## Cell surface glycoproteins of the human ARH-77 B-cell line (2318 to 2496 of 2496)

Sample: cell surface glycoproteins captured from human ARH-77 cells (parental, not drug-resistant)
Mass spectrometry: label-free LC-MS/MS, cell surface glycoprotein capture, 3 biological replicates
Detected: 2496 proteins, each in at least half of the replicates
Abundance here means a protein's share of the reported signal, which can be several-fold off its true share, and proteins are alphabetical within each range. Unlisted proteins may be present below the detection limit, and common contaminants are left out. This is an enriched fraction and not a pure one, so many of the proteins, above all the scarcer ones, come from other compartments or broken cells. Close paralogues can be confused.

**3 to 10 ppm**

ABCA7
ABL2
ACADSB
AGFG1
AGK
ANAPC10
ANAPC5
APOBEC3G
ARFGAP3
ARFGEF1
ARHGDIA
ARID1B
ARID2
ARPC2
ATP13A1
ATRX
BBX
BIRC3
BPNT2
BRAT1
BRCC3
BRD1
CBX8
CCDC134
CCDC28A
CCR7
CD72
CD84
CDC7
CDYL
CHID1
CLK3
CNNM2
COPS4
CORO1C
CSTF2
CYSLTR1
DAD1
DDX11L8/DDX12P/DDX11
DDX49
DHX38
DMAP1
DUT
ECHS1
EEFSEC
EHMT1
EHMT2
ELMO2
ERN1
FAM98A
FAM98B
FEN1
GET1
GMIP
GOLGA2
GPR107
GRAMD1A
GTPBP6
GUF1
HADH
HCK
HDDC2
HEATR3
HMGCL
IFIH1
IL17RA
IL4I1
INHBE
ITM2A
ITPRIP
KAT6A
KCNQ5
KIF14
KIFC1
MAN2B1
MARCKSL1
MEST
MFSD6
MIS18BP1
MLF2
MMP16
MOV10
MRPL11
MRPL12
MYDGF
NAF1
NECTIN2
NOP9
NUDCD1
NUDT16L1/NUDT16
NUSAP1
OXSR1
PCDH9
PECAM1
PEX3
PHF14
PINX1
PLOD3
PLRG1
PMS2
POLE
PPIH
PPP1R12A
PPP4R1
PRPF3
PRPF39
PTPN23
PTPRF
QRICH1
RABGAP1
RAD18
RBBP5
RBM19
RECQL4
RHOF
RNASEH1
RPA3
RRAGC/RRAGD
RRP8
RSBN1L
SEC24A
SEC24B
SGCE
SIK3
SLC22A5
SLC25A42
SLC38A10
SMARCAL1
SMG7
SNX1
SPC24
SRPK1
SSB
ST13/ST13P4/ST13P5
STAU1
STIP1
STK38L
SUGT1
SUMF2
SV2A
SYNRG
TALDO1
TBL1XR1
TCEA1
TENT4B
TERF2
THOC6
THUMPD3
TMEM154
TMEM63B
TRIM24
TTF1
UBE2D3
UBE2O
USP11
USP14
USP3
USP39
VPS50
VPS8
ZC3H3
ZCCHC9
ZNF644
ZNF770

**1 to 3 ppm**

ASS1
CHD7
CYBB
DDRGK1
EP300
HELZ
HELZ2
MAN2A2
RTF2
TCIRG1
VBP1
WDR74
ZNF516
ZNF696

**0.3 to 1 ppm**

WIPI2